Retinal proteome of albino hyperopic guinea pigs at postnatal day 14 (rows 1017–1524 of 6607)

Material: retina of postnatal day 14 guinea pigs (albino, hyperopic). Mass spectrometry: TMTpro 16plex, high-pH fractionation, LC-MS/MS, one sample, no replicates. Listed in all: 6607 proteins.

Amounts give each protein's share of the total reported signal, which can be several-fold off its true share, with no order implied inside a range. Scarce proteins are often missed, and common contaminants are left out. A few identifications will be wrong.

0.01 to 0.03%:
gene name	protein id	name
ABCF1	H0WAW2	Uncharacterized protein
ABHD10	H0V5Z0	AB hydrolase-1 domain-containing protein
ABHD12	H0V2C4	Hydrolase_4 domain-containing protein
ABHD14B	H0V0R2	AB hydrolase-1 domain-containing protein
ABLIM1	A0A286XGB4	Uncharacterized protein
ACADVL	A0A286Y3I1	Uncharacterized protein
ACSF3	H0VMM0	Uncharacterized protein
ACTN1	A0A286XSM3	Uncharacterized protein
ADK	H0V393	PfkB domain-containing protein
AGO2	H0VGV5	Protein argonaute-2
AHCYL2	A0A286XW63	Adenosylhomocysteinase like 2
AHSA1	H0V811	Aha1_N domain-containing protein
AIMP2	H0VS03	Uncharacterized protein
AIP	H0VYI8	TPR_REGION domain-containing protein
AKR1E2	A0A286Y000	Aldo_ket_red domain-containing protein
ALDH3A2	H0VPJ5	Aldehyde dehydrogenase
ALYREF	H0VPC7	RRM domain-containing protein
AMER2	H0VS05	APC membrane recruitment protein 2
Ank3	A0A286X9J0	Uncharacterized protein
ANKFY1	H0V898	Uncharacterized protein
ANKMY2	H0VJC5	MYND-type domain-containing protein
ANXA2	H0V7P8	Annexin
APOE	H0V9M0	Apolipoprotein E
APPL1	H0VAT4	Uncharacterized protein
APRT	H0W7I1	Pribosyltran domain-containing protein
Aqp1	H0VJ27	Uncharacterized protein
ARID1A	H0VGS4	ARID domain-containing protein
ARIH1	H0V1E6	RBR-type E3 ubiquitin transferase
ARL6	H0V587	Uncharacterized protein
ARPC4	H0WDA3	Actin-related protein 2/3 complex subunit 4
ASH2L	H0V0L6	B30.2/SPRY domain-containing protein
ASNA1	H0WBG7	Guided entry of tail-anchored proteins factor 3, ATPase
ASRGL1	A0A286XYM2	Uncharacterized protein
ATP2B2	A0A286XN96	Calcium-transporting ATPase
ATP2C1	A0A286XG94	Calcium-transporting ATPase
ATP5PF	H0V3R6	ATP synthase-coupling factor 6, mitochondrial
Atp5po	A0A286Y526	Uncharacterized protein
ATRX	H0VB25	Uncharacterized protein
AUH	H0UVD4	AU RNA binding methylglutaconyl-CoA hydratase
BAG6	A0A286XCV1	Ubiquitin-like domain-containing protein
BBS2	H0V1I4	Bardet-Biedl syndrome 2 protein homolog
BBS7	H0UVR3	Bardet-Biedl syndrome 7 protein homolog
BBS9	H0UV24	Uncharacterized protein
BCAP29	H0UYG0	Uncharacterized protein
BLMH	H0V4J7	Uncharacterized protein
BRD4	H0UW50	Uncharacterized protein
C11orf54	H0VQD1	DUF1907 domain-containing protein
C11orf58	A0A286X7H4	SMAP domain-containing protein
C16orf58	H0VJF1	RUS family member 1
C2CD2	H0UZF0	SMP_C2CD2L domain-containing protein
CACNA2D2	H0W7I3	Calcium voltage-gated channel auxiliary subunit alpha2delta 2
CARS	H0V4M6	tRNA-synt_1e domain-containing protein
Cbx3	A0A286XXM2	Uncharacterized protein
CBX5	A0A286XDM7	Uncharacterized protein
CCDC47	H0V5X2	Uncharacterized protein
CDC42	A0A286Y1Z7	Uncharacterized protein
CDC42BPB	H0V1R3	Uncharacterized protein
CDH2	A0A286Y306	Cadherin 2
CELF2	A0A286XMG4	Uncharacterized protein
CFL2	A0A286XW45	ADF-H domain-containing protein
CHERP	H0W2J8	Uncharacterized protein
CHID1	A0A286XNK9	Glyco_18 domain-containing protein
CIAPIN1	A0A286XWU0	Anamorsin
CIRBP	H0VVN6	RRM domain-containing protein
CISD2	A0A286XZ27	ZnF_CDGSH domain-containing protein
CLASP1	A0A286XP01	Cytoplasmic linker associated protein 1
Clic6	A0A286XYM9	Chloride intracellular channel protein
CLINT1	H0UV05	Clathrin interactor 1
Clu	H0VVP2	Clusterin
CMPK1	A0A286XQT2	UMP-CMP kinase
CNBP	A0A286XE82	Uncharacterized protein
CNN3	A0A286XL24	Calponin
CNP	H0W2Z8	2',3'-cyclic-nucleotide 3'-phosphodiesterase
COPS3	H0V5X3	PCI domain-containing protein
COPS5	H0VK04	MPN domain-containing protein
COPS6	H0VXV1	MPN domain-containing protein
CORO1C	H0UW00	Coronin
COTL1	A0A286Y2V7	ADF-H domain-containing protein
COX5A	A0A286XUZ8	Uncharacterized protein
COX5B	H0UZ85	Uncharacterized protein
COX6B1	A0A286Y3R2	Cytochrome c oxidase subunit
CPE	H0VTF9	Uncharacterized protein
CPNE1	H0WB17	C2 domain-containing protein
CPNE6	H0V113	C2 domain-containing protein
CPPED1	A0A286XWN6	Metallophos domain-containing protein
CPSF1	H0VJ73	CPSF_A domain-containing protein
CPSF2	H0VHZ1	Cleavage and polyadenylation specificity factor subunit 2
CRELD1	H0V8E3	Uncharacterized protein
CRK	H0V8T5	CRK proto-oncogene, adaptor protein
CRNKL1	H0V341	Uncharacterized protein
CRX	A0A286XRP5	Cone-rod homeobox
CSAD	H0V9C5	Uncharacterized protein
CSTF3	H0V5Q0	Suf domain-containing protein
CTBP1	H0W3C3	C-terminal binding protein 1
CTNNBL1	H0VGH8	DUF1716 domain-containing protein
CTNND2	H0VZS6	Catenin delta 2
CTSB	H0VDW9	Pept_C1 domain-containing protein
CUL1	H0W0H3	CULLIN_2 domain-containing protein
CYC1	H0VNA2	Cytochrome c domain-containing protein
CYFIP2	A0A286X9G9	Cytoplasmic FMR1-interacting protein
CYGB	A0A286Y4B9	GLOBIN domain-containing protein
DBNL	H0V8A6	Uncharacterized protein
DCTN3	A0A286XNI0	Uncharacterized protein
Dcxr	A0A286XQT6	Uncharacterized protein
DDOST	H0UZD0	Dolichyl-diphosphooligosaccharide--protein glycosyltransferase 48 kDa subunit
DDX18	H0VAC0	RNA helicase
DDX21	A0A286XRL1	Uncharacterized protein
Dhfr	H0VYF1	DHFR domain-containing protein
DHX16	H0VTB1	Uncharacterized protein
DHX30	A0A286XAF3	Uncharacterized protein
DIDO1	H0V463	Uncharacterized protein
DIP2C	A0A286XRW4	Disco interacting protein 2 homolog C
DKC1	H0VD77	PUA domain-containing protein
DLG2	A0A286XD69	Uncharacterized protein
Dlst	H0VEC4	Lipoyl-binding domain-containing protein
DNAJB1	A0A286XQ62	J domain-containing protein
DNAJB4	H0VH54	J domain-containing protein
DNAJC11	H0VAC3	J domain-containing protein
DNAJC5	A0A286XF79	J domain-containing protein
DNAJC6	H0VD03	Uncharacterized protein
DNAJC7	H0W0L8	Uncharacterized protein
DPP6	A0A286Y0F6	Uncharacterized protein
DYNC1I2	A0A286XYQ7	WD_REPEATS_REGION domain-containing protein
ECI1	H0UXN5	Uncharacterized protein
EDF1	H0WA12	HTH cro/C1-type domain-containing protein
EGFLAM	H0UXK3	Uncharacterized protein
Eif1ax	A0A286XLT6	S1-like domain-containing protein
EIF2B3	A0A286XZR0	NTP_transferase domain-containing protein
EIF2B4	H0VAT2	Uncharacterized protein
EIF2B5	H0VLH5	W2 domain-containing protein
EIF2S1	A0A286XNR5	S1 motif domain-containing protein
EIF3G	H0VEG4	Eukaryotic translation initiation factor 3 subunit G
EIF3H	H0VT69	Eukaryotic translation initiation factor 3 subunit H
EIF3I	H0VKG2	Eukaryotic translation initiation factor 3 subunit I
EIF3J	H0VLC3	Eukaryotic translation initiation factor 3 subunit J
Eif4a1	H0V478	Uncharacterized protein
Eif4e	A0A286XS61	Uncharacterized protein
Eif5b	H0VKE1	Tr-type G domain-containing protein
ELAVL1	H0VK78	Uncharacterized protein
Elavl4	H0UXM3	ELAV-like protein
EML4	A0A286XM14	Uncharacterized protein
ENSA	A0A286XE33	Uncharacterized protein
ERH	A0A286XXY4	Enhancer of rudimentary homolog
ERLIN2	A0A286XFV8	PHB domain-containing protein
ERP44	A0A286XWW8	Thioredoxin domain-containing protein
ETFDH	H0V3F8	4Fe-4S ferredoxin-type domain-containing protein
EWSR1	A0A286XG79	RRM domain-containing protein
FAHD2A	A0A286XAZ9	FAA_hydrolase domain-containing protein
FAM136A	A0A286XIQ2	Uncharacterized protein
FAM162A	H0V643	Uncharacterized protein
FLT1	H0VNJ4	Uncharacterized protein
FN3KRP	H0VGU6	Uncharacterized protein
FYCO1	H0VBK5	Uncharacterized protein
GAD2	H0VPE1	Uncharacterized protein
GAR1	A0A286XPM9	H/ACA ribonucleoprotein complex subunit
GBF1	H0V3B5	SEC7 domain-containing protein
GIGYF2	A0A286XDM9	GYF domain-containing protein
GNGT2	A0A286Y1C6	Guanine nucleotide-binding protein subunit gamma
GNPDA1	H0UZ78	Glucosamine-6-phosphate isomerase
Golga2	H0UY84	Uncharacterized protein
GORASP2	A0A286XUL7	GRASP55_65 domain-containing protein
GPM6A	A0A286XRA3	Uncharacterized protein
GPM6B	A0A286XK08	Uncharacterized protein
GPS1	H0UX84	PCI domain-containing protein
Gpx4	A0A286XUS1	Glutathione peroxidase
GRB2	A0A286Y265	Uncharacterized protein
GRIA2	A0A286XH79	Uncharacterized protein
GRPEL1	A0A286X9H5	GrpE protein homolog
GSR	H0V542	Uncharacterized protein
GSTA4	A0A286XYQ6	Uncharacterized protein
GTF2B	H0VQ33	Uncharacterized protein
GTF3C4	H0VQL0	Uncharacterized protein
H0VAK6	H0VAK6	Enoyl-CoA hydratase 1
H0W3I1	H0W3I1	SMYLE_N domain-containing protein
HADH	H0VYG0	Uncharacterized protein
HAGH	A0A286XQD0	Lactamase_B domain-containing protein
HDHD2	A0A286XIX3	Uncharacterized protein
HERC4	H0VB26	HECT and RLD domain containing E3 ubiquitin protein ligase 4
HMGA1	A0A286Y183	Uncharacterized protein
HNRNPA0	H0WC22	Uncharacterized protein
HNRNPH2	H0W2C0	Uncharacterized protein
HNRNPH3	H0V7P5	Uncharacterized protein
HOOK1	H0UT96	Calponin-homology (CH) domain-containing protein
HPCA	A0A286XRB8	Uncharacterized protein
HPCAL4	A0A286XBG1	Uncharacterized protein
HRG	H0W2U2	Uncharacterized protein
HSD17B12	A0A286XH31	Uncharacterized protein
HSPA2	A0A286XLG8	Heat shock protein family A (Hsp70) member 2
IDE	A0A286XF71	Uncharacterized protein
IGSF8	H0WCN4	Uncharacterized protein
ILKAP	H0VT92	PPM-type phosphatase domain-containing protein
IMPG2	A0A286Y094	Interphotoreceptor matrix proteoglycan 2
ITGA2	H0VU32	VWFA domain-containing protein
ITGB1	H0VDM6	Integrin beta
IWS1	H0VEJ6	TFIIS N-terminal domain-containing protein
KDM1A	H0VHK7	Lysine-specific histone demethylase
KIF1BP	A0A286Y3P7	KIF-binding protein
KIF2A	A0A286Y3M6	Kinesin-like protein
KPNA6	A0A286XBY1	Importin subunit alpha
LANCL2	A0A286XMK1	Uncharacterized protein
LARP7	H0VK34	Uncharacterized protein
LCMT1	H0VLQ5	Leucine carboxyl methyltransferase 1
LIMA1	H0UU40	LIM zinc-binding domain-containing protein
LLGL2	H0V3K9	LLGL domain-containing protein
LNPK	H0VI51	zinc_ribbon_10 domain-containing protein
LOC100714326	H0W3C2	M20_dimer domain-containing protein
LOC100716676	H0V4N5	TPR_REGION domain-containing protein
LOC100719363	H0V3S0	Histone H3
LOC100720960	A0A286XTL5	AA_TRNA_LIGASE_II_ALA domain-containing protein
LOC100725672	H0W515	Large ribosomal subunit protein uL22
LOC100726236	A0A286Y0F9	Protein kinase domain-containing protein
LOC100731649	A0A286Y1U0	Cytochrome c domain-containing protein
LOC100732436	A0A286Y1K8	Guanine nucleotide-binding protein G(s) subunit alpha
LOC100734633	A0A286XY99	MFS domain-containing protein
LOC101788648	H0VGH2	TATA-box binding protein associated factor 15
LOC106025698	H0VVZ0	Large ribosomal subunit protein eL21
LPCAT1	A0A286XVK7	Uncharacterized protein
LRBA	H0VBT5	Uncharacterized protein
LRRC59	A0A286XRJ1	Uncharacterized protein
LUC7L3	A0A286XRL9	Uncharacterized protein
LYN	H0VJS5	Tyrosine-protein kinase
LYPLA2	A0A286XYK9	Abhydrolase_2 domain-containing protein
LZTFL1	H0VBK0	Uncharacterized protein
MAGOH	A0A286Y322	Uncharacterized protein
MAP2K1	H0UZY7	Protein kinase domain-containing protein
MAP2K6	A0A286XA62	Protein kinase domain-containing protein
MAP7D2	H0VCY2	Uncharacterized protein
MAPRE3	H0V4P0	Uncharacterized protein
MCCC2	H0V6I2	Uncharacterized protein
METTL16	H0VRZ2	U6 small nuclear RNA (adenine-(43)-N(6))-methyltransferase
MLEC	H0VQW2	Malectin domain-containing protein
MMUT	H0VRK8	B12-binding domain-containing protein
MSI1	H0VL96	Uncharacterized protein
Mtap	H0UUT5	S-methyl-5'-thioadenosine phosphorylase
MTREX	H0VFF2	Uncharacterized protein
MYO1B	H0UXH0	Uncharacterized protein
NAMPT	H0VE54	Nicotinamide phosphoribosyltransferase
NAP1L4	H0VX68	Uncharacterized protein
NAXE	H0W4F9	NAD(P)H-hydrate epimerase
NCEH1	A0A286XTB2	Uncharacterized protein
NCLN	A0A286XLY2	Peptidase_M28 domain-containing protein
NDRG2	H0UYZ6	Uncharacterized protein
NDUFA12	H0VG92	NADH dehydrogenase [ubiquinone] 1 alpha subcomplex subunit 12
NDUFA4	A0A286Y030	Uncharacterized protein
NDUFA8	H0W703	NADH dehydrogenase [ubiquinone] 1 alpha subcomplex subunit 8
NDUFB10	A0A286XP48	Uncharacterized protein
NDUFS2	A0A286Y0J1	Complex1_49kDa domain-containing protein
NDUFS6	H0V1N1	NADH dehydrogenase [ubiquinone] iron-sulfur protein 6, mitochondrial
NDUFS7	A0A286XHE4	Oxidored_q6 domain-containing protein
NDUFV2	A0A286XUE4	Uncharacterized protein
NECAP1	H0UTH3	DUF1681 domain-containing protein
NEDD8	A0A286XT26	Ubiquitin-like domain-containing protein
NEGR1	H0W7N7	Uncharacterized protein
NEO1	H0V6G6	Uncharacterized protein
NHLRC2	H0VQI6	Thioredoxin domain-containing protein
NIPSNAP1	H0W7Q5	NIPSNAP domain-containing protein
NIT2	A0A286XT24	CN hydrolase domain-containing protein
NMT1	H0UUW0	Glycylpeptide N-tetradecanoyltransferase
NPLOC4	A0A286XSW6	Uncharacterized protein
Nqo1	A0A2C9F1E7	Flavodoxin_2 domain-containing protein
NR2E3	H0VDK5	Uncharacterized protein
NRCAM	A0A286XGY0	Uncharacterized protein
NSUN2	H0VBT0	SAM_MT_RSMB_NOP domain-containing protein
NT5DC2	A0A286XD05	Uncharacterized protein
NUDT21	A0A286XR81	Nudix hydrolase domain-containing protein
NUP133	H0VGS6	Nucleoporin_C domain-containing protein
NUP160	H0V541	Uncharacterized protein
NUP205	H0V3Q7	Nucleoporin 205
NUP210	H0VDS4	BIG2 domain-containing protein
Nup214	H0V049	Uncharacterized protein
OAT	H0VGN9	Uncharacterized protein
OPCML	A0A286XUM6	Uncharacterized protein
OSBPL1A	A0A286XWY3	Oxysterol-binding protein
OXR1	H0W3J4	LysM domain-containing protein
PCK2	A0A286XSQ4	Uncharacterized protein
PCLO	H0VEH4	Piccolo presynaptic cytomatrix protein
PCM1	A0A286XG96	PCM1_C domain-containing protein
PCMT1	A0A286XHE1	Protein-L-isoaspartate O-methyltransferase
PCNA	H0VE65	Proliferating cell nuclear antigen
Pcnp	A0A286XBH7	Uncharacterized protein
PCP4	A0A286XUW8	Uncharacterized protein
PCYOX1L	H0WDI4	Prenylcys_lyase domain-containing protein
PDAP1	H0W8T2	PP28 domain-containing protein
PDCD5	A0A286X7P8	Uncharacterized protein
PDHB	H0V8F0	Pyruvate dehydrogenase E1 component subunit beta
PDHX	H0V027	Dihydrolipoamide acetyltransferase component of pyruvate dehydrogenase complex
PDLIM3	A0A286XCD7	Uncharacterized protein
PDLIM5	A0A286XQC4	Uncharacterized protein
PDS5A	H0VJG7	Uncharacterized protein
PEA15	A0A286XB17	DED domain-containing protein
PFDN6	A0A286XSU4	Uncharacterized protein
PGM2	H0VP49	Uncharacterized protein
PGP	H0VVS6	Uncharacterized protein
PGRMC1	H0VL90	Cytochrome b5 heme-binding domain-containing protein
PHF24	A0A286XFG7	Zf_RING domain-containing protein
PITPNB	H0VL43	Uncharacterized protein
PLCB4	A0A286XU25	1-phosphatidylinositol 4,5-bisphosphate phosphodiesterase
PLEKHA7	A0A286XMD7	PH domain-containing protein
PMM2	A0A286Y5U0	Phosphomannomutase
PMPCA	H0V9N8	Uncharacterized protein
PNPT1	H0VI82	S1 motif domain-containing protein
POLDIP3	H0W7C8	RRM domain-containing protein
PPFIA3	A0A286XZP5	Uncharacterized protein
PPIG	A0A286XCM6	PPIase cyclophilin-type domain-containing protein
PPM1E	A0A286Y0H0	PPM-type phosphatase domain-containing protein
PPME1	H0V190	Protein phosphatase methylesterase 1
PPP1R7	H0V7F8	LRRcap domain-containing protein
PPP2R2A	H0VUU6	Serine/threonine-protein phosphatase 2A 55 kDa regulatory subunit B
PPP2R5E	A0A286XIX0	Serine/threonine-protein phosphatase 2A 56 kDa regulatory subunit
PPP3CB	H0VBD6	Serine/threonine-protein phosphatase
PPP6C	A0A286XIX7	Serine/threonine-protein phosphatase
PPT1	H0V679	Uncharacterized protein
PPWD1	H0VUC7	Uncharacterized protein
PRDX3	A0A286XCF9	Thioredoxin domain-containing protein
PRKAR1A	H0V2I5	Uncharacterized protein
PRKCE	H0VV11	Protein kinase C epsilon type
Prpf4	H0VHL0	WD_REPEATS_REGION domain-containing protein
PRPS1	A0A286Y3J6	Pribosyltran_N domain-containing protein
PRPSAP2	H0VI68	Pribosyltran_N domain-containing protein
PRXL2A	H0V816	Uncharacterized protein
PSAT1	A0A286XN71	Phosphoserine aminotransferase
Psma2	A0A286Y3W0	Proteasome subunit alpha type
PSMA7	H0VQE7	Proteasome endopeptidase complex
PSMB2	A0A286XVA7	Proteasome subunit beta
PSMB3	A0A286XBD6	Proteasome subunit beta
PSMB6	H0UW91	Proteasome subunit beta
PSMB7	H0VAZ7	Proteasome subunit beta
PSMD13	H0V183	PCI domain-containing protein
PSMD14	H0V6I5	MPN domain-containing protein
PSMD4	A0A286XRW2	VWFA domain-containing protein
PTBP1	A0A286XA15	Uncharacterized protein
PTGES3	A0A286XV41	CS domain-containing protein
PTPA	A0A286X7Z1	Serine/threonine-protein phosphatase 2A activator
PTPRA	H0WB62	Receptor-type tyrosine-protein phosphatase alpha
PTPRD	A0A286XB73	Protein tyrosine phosphatase, receptor type D
PTPRF	H0VGN7	Uncharacterized protein
PTPRZ1	A0A286XCJ8	Uncharacterized protein
RAB14	A0A286XWF6	Uncharacterized protein
RAB3GAP2	H0VCB3	Uncharacterized protein
RAB5A	H0V568	Uncharacterized protein
RABEP1	A0A286Y0G8	Uncharacterized protein
RABGAP1	H0VFG3	Uncharacterized protein
RABGGTA	H0VQY1	RabGGT_insert domain-containing protein
RAC1	H0VCP4	Ras-related C3 botulinum toxin substrate 1
RAD21	H0VNA7	Uncharacterized protein
RAE1	H0VDH3	WD_REPEATS_REGION domain-containing protein
RALA	A0A286XQZ6	Uncharacterized protein
RANBP3	A0A286XGR7	RanBD1 domain-containing protein
RANGAP1	H0V329	RanGAP1_C domain-containing protein
Rap1b	A0A286Y518	Uncharacterized protein
RBBP9	A0A286XW78	Uncharacterized protein
RBM10	H0UZQ1	Uncharacterized protein
RBM12	A0A286XGT1	Uncharacterized protein
RBM12B	H0VAY0	Uncharacterized protein
RCC2	H0UY99	Uncharacterized protein
Rcn1	A0A286Y2K1	Uncharacterized protein
RCN2	A0A286XF96	Uncharacterized protein
Rdh8	H0VXK7	Retinol dehydrogenase
RECQL	H0VZ66	ATP-dependent DNA helicase
RGS9BP	H0W0X2	Uncharacterized protein
RMDN3	H0VQ97	Uncharacterized protein
RNF20	H0VMI5	E3 ubiquitin protein ligase
RNF40	A0A286XTL0	E3 ubiquitin protein ligase
RPA1	H0UT14	Replication protein A subunit
RPE65	H0VPN1	Uncharacterized protein
Rpl10	H0UYD1	Ribosomal_L16 domain-containing protein
RPL11	A0A286XCE8	Uncharacterized protein
RPL13A	A0A286Y4B5	Uncharacterized protein
Rpl18a	A0A286XBX8	60S ribosomal protein L18a
Rpl19	H0VUY3	Ribosomal protein L19
Rpl28	H0VMC4	Ribosomal_L28e domain-containing protein
RPL29	H0VJV9	60S ribosomal protein L29
RPL30	A0A286XUT8	Ribosomal_L7Ae domain-containing protein
RPL31	A0A286Y4P0	Uncharacterized protein
RPL34	A0A286XLF0	Uncharacterized protein
Rpl35a	H0VTD8	Uncharacterized protein
Rpl7	H0W1B9	Uncharacterized protein
RPLP2	H0V6G7	Uncharacterized protein
RPRD1A	H0VLL2	CID domain-containing protein
RPRD1B	A0A286Y2E5	CID domain-containing protein
RPS10-NUDT3	A0A286Y690	S10_plectin domain-containing protein
RPS14	H0W4J5	Uncharacterized protein
Rps16	A0A286XLU0	Uncharacterized protein
RPS18	H0W478	Uncharacterized protein
RPS19	H0W551	Uncharacterized protein
Rps20	H0VJS8	Ribosomal_S10 domain-containing protein
RPS6KA3	H0VCZ2	Non-specific serine/threonine protein kinase
Rps8	H0UUK1	40S ribosomal protein S8
Rtn1	A0A286XX85	Reticulon
RUVBL1	H0VEU3	RuvB-like helicase
SACM1L	H0VC67	SAC domain-containing protein
SARM1	H0W1W7	Uncharacterized protein
Sarnp	H0VJX3	SAP domain-containing protein
SCAI	H0UW47	Uncharacterized protein
SCFD1	H0V9L6	Uncharacterized protein
SCGN	H0V6K5	Uncharacterized protein
SEC13	H0VTZ4	WD_REPEATS_REGION domain-containing protein
SEC61A1	A0A286XHV1	Plug_translocon domain-containing protein
SEPT11	A0A286Y1R8	Septin-type G domain-containing protein
Sept3	H0VN79	Septin-type G domain-containing protein
SEPT8	A0A286XQR5	Septin-type G domain-containing protein
Serpina3k	H0VT62	SERPIN domain-containing protein
SFXN1	H0VGM4	Sidoreflexin
SGIP1	H0VKJ8	MHD domain-containing protein
SGTA	A0A286XEB3	TPR_REGION domain-containing protein
SHTN1	H0VI63	Uncharacterized protein
SIN3A	H0V6V0	HDAC_interact domain-containing protein
Skp1	H0V4U0	Uncharacterized protein
SLC16A3	H0VX80	MFS domain-containing protein
SLC1A4	H0VD21	Uncharacterized protein
SLC32A1	H0VCS0	Aa_trans domain-containing protein
SLC37A4	A0A286XDA5	MFS domain-containing protein
SLC4A7	H0V362	Anion exchange protein
SLC6A1	H0W2A0	Transporter
SLC6A11	H0VAX6	Solute carrier family 6 member 11
SNRNP40	H0V391	WD_REPEATS_REGION domain-containing protein
SNRPA1	H0V664	LRRcap domain-containing protein
SNRPB2	A0A286XPN9	Uncharacterized protein
SNX1	H0UTI6	PX domain-containing protein
SNX2	H0VG43	PX domain-containing protein
SNX27	A0A286XPY6	Uncharacterized protein
SNX6	A0A286XYJ7	Sorting nexin
SRGAP3	H0UXI3	Uncharacterized protein
SRP14	A0A286XZ13	Uncharacterized protein
SRP54	H0V1G8	Signal recognition particle 54 kDa protein
SRPRA	H0VSA3	SRP54 domain-containing protein
SRPRB	A0A286XJD3	Uncharacterized protein
SRSF9	A0A286XY31	Uncharacterized protein
SSRP1	H0UU14	FACT complex subunit SSRP1
STAG2	A0A286XQC1	Stromal antigen 2
STAM	H0VE80	Uncharacterized protein
STOML2	H0VKJ1	PHB domain-containing protein
STRAP	H0UVL7	WD_REPEATS_REGION domain-containing protein
STRBP	H0VFG9	Uncharacterized protein
STT3A	H0V9Q9	Uncharacterized protein
STX12	H0VN38	Syntaxin 12
STXBP3	A0A286XFW8	Uncharacterized protein
SUB1	A0A286XBW5	PC4 domain-containing protein
SV2B	H0VBF0	MFS domain-containing protein
SYMPK	H0VGW0	Uncharacterized protein
SYN2	H0VBU1	Uncharacterized protein
SYNPR	H0VMA9	MARVEL domain-containing protein
TBCA	A0A286XP53	Tubulin-specific chaperone A
TBCB	H0VKN9	CAP-Gly domain-containing protein
TDRD7	H0UU20	Uncharacterized protein
TECPR1	H0VGV7	Uncharacterized protein
TECR	H0VR10	S5A_REDUCTASE domain-containing protein
TES	Q07E14	Testis derived transcript
THYN1	H0V831	EVE domain-containing protein
TIPRL	A0A286XTV5	Uncharacterized protein
TM9SF2	A0A286XA64	Transmembrane 9 superfamily member
TM9SF3	A0A286Y367	Transmembrane 9 superfamily member
TMED10	H0V3F6	GOLD domain-containing protein
TMED4	A0A286XBV1	GOLD domain-containing protein
TMED9	H0V3W8	GOLD domain-containing protein
TMOD2	H0VLT4	Uncharacterized protein
TMSB4Y	A0A286Y3P8	Thymosin beta
TMTC3	H0VLK1	TPR_REGION domain-containing protein
TNPO1	H0V141	Transportin 1
TOM1L2	A0A286XI51	Uncharacterized protein
TPT1	B0FJL6	Translationally-controlled tumor protein
TRA2A	H0VHK3	RRM domain-containing protein
TRA2B	H0V7I1	RRM domain-containing protein
TRIM3	H0UVA5	Uncharacterized protein
TRIP12	H0VBB8	Thyroid hormone receptor interactor 12
TSTA3	H0UT26	Epimerase domain-containing protein
TUBA4A	H0V3I8	Tubulin alpha chain
TWF1	H0UWC5	Twinfilin actin binding protein 1
Txn	H0VT53	Thioredoxin
TXNRD1	H0VKC2	Uncharacterized protein
U2AF1	H0V472	Uncharacterized protein
UBAP2L	H0W379	UBA domain-containing protein
UBE2K	A0A286XLR5	Uncharacterized protein
UBE2M	A0A286XVD2	UBIQUITIN_CONJUGAT_2 domain-containing protein
UBE3A	H0V6P7	Ubiquitin-protein ligase E3A
UBE3C	H0VNN5	HECT domain-containing protein
UBLCP1	A0A286XUJ9	Uncharacterized protein
UBXN4	H0VJ14	UBX domain protein 4
Ubxn7	H0VI81	UBX domain-containing protein 7
Uchl3	H0VL12	Ubiquitin carboxyl-terminal hydrolase
UFL1	H0V902	UFM1 specific ligase 1
UNC119	H0UZP9	GMP_PDE_delta domain-containing protein
UQCRB	A0A286XTF9	Cytochrome b-c1 complex subunit 7
USP15	H0UU87	Ubiquitin carboxyl-terminal hydrolase
USP4	H0VGI1	Ubiquitin carboxyl-terminal hydrolase
VAC14	H0UX04	Uncharacterized protein
VDAC3	H0VH21	Uncharacterized protein
VPS13C	H0UT67	Vacuolar protein sorting 13 homolog C
VPS45	H0UYT2	Uncharacterized protein
Vps4a	H0V1H6	Uncharacterized protein
VTA1	H0V3T3	Uncharacterized protein
Wbp11	H0V4Z6	Uncharacterized protein
Wdfy1	A0A286XK87	Uncharacterized protein
WDR12	H0VD76	Ribosome biogenesis protein WDR12
WDR48	A0A286XGG0	WD_REPEATS_REGION domain-containing protein
WDR5	H0VRU8	WD_REPEATS_REGION domain-containing protein
XRCC6	H0V143	Ku domain-containing protein
YB1	B5ABI3	Y-box binding protein 1
YWHAH	A0A286X9K3	14_3_3 domain-containing protein
YWHAQ	H0VIX2	14_3_3 domain-containing protein
Zc3h11a	A0A286X843	Uncharacterized protein
ZC3H14	A0A286XCY7	Uncharacterized protein
ZC3H15	H0VMN1	Uncharacterized protein
ZMAT2	A0A286XSH8	U1-type domain-containing protein
ZNF207	A0A286X7C2	Uncharacterized protein
ZNF326	H0V9V3	Uncharacterized protein
ZPR1	A0A286XKJ1	Uncharacterized protein
ZRANB2	H0VAZ0	Zinc finger Ran-binding domain-containing protein 2